**Saccharomyces cerevisiae HEM25 (Mitochondrial glycine transporter)**

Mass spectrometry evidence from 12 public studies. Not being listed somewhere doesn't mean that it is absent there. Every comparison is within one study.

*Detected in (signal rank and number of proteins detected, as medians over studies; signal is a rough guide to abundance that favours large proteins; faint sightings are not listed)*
cultured cells; #2400 of 3900 (6 studies, 2100 to 3100)

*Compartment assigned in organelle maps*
mitochondrion; yeast cells

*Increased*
ubc4 deletion vs wild type, in exponentially growing Saccharomyces cerevisiae W303 cells in YEPD medium at 25 °C: 1.4× (n=3)

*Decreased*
nitrogen limitation (C/N 50) vs carbon limitation, in Saccharomyces cerevisiae chemostat cultures at dilution rate 0.2 per hour: 1.3× (n=2)

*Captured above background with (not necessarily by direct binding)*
intermembrane space APEX vs no APEX, wild type, in streptavidin pull-downs of biotinylated proteins from isolated mitochondria of Saccharomyces cerevisiae: quantified only in WT IMS-APEX (n=4)

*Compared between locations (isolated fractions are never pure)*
Elo3-isolated ER membranes vs whole cell lysate, in Saccharomyces cerevisiae cells expressing Elo3 bait grown in SCD complete medium: 6× higher (n=3)

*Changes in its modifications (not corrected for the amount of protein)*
S86 phosphorylation (Q07534): 8 days of starvation vs exponential growth, both untreated, in Saccharomyces cerevisiae cells grown in SD medium: quantified only in day 8 untreated (n=3)